# Tubgcp2 Gamma-tubulin complex component in Rattus norvegicus [B2RYP8]

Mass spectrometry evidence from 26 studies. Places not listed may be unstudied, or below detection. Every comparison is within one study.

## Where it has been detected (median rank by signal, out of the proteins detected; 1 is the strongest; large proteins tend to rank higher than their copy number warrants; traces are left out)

- neurointermediate lobe of pituitary | no. 2100 of 7400 (2 studies, 1900 to 2300)
- RCS cells | no. 1600 of 3400 (1 study)
- primitive heart tube | no. 2300 of 7100 (1 study)
- heart primordium | no. 2400 of 7200 (1 study)
- R28 cells | no. 2000 of 4200 (1 study)
- INS-1E cells | no. 3200 of 10000 (1 study)
- frontal cortex | no. 2500 of 5800 (2 studies, 2000 to 3000)
- astrocytes | no. 2100 of 3700 (1 study)
- thymus | no. 2200 of 3800 (1 study)
- spermatids | no. 2400 of 4200 (1 study)
- Sertoli cells | no. 2500 of 4400 (1 study)
- hippocampus | no. 3500 of 8000 (3 studies, 3300 to 4900)
- PC12 cells | no. 2600 of 3900 (1 study)
- heart | no. 3300 of 6700 (1 study)
- INS-1 cells | no. 3300 of 5000 (1 study)
- spinal cord | no. 4000 of 6900 (2 studies, 3700 to 4400)
- cultured neuronal cells | no. 4000 of 6300 (1 study)
- nucleus accumbens | no. 4000 of 5900 (2 studies, 3200 to 4800)
- NR8383 cells | no. 4100 of 6000 (1 study)
- bone marrow mesenchymal stromal cells | no. 4700 of 7300 (1 study)

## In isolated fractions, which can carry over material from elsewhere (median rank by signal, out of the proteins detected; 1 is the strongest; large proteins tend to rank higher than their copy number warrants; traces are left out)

- L6 myoblasts, membranes | no. 1600 of 6200 (1 study)
- INS-1E cells, nucleus | no. 2200 of 9300 (1 study)

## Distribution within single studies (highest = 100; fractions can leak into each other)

- tumor cell spheroids 100, microvascular fragment spheroids 36, angiotumoroids 34

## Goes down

- angiotumoroid (tumor cells plus microvascular fragments) vs tumor cell spheroid — angiotumoroids of primary rat breast tumor cells co-cultured with adipose-derived microvascular fragments in low-attachment culture vs spheroids of primary rat breast tumor cells grown in low-attachment culture — 2.9× (n=4)

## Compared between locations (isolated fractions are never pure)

- nucleus vs total lysate — Rattus norvegicus INS-1E cells — 1.7× higher (n=3)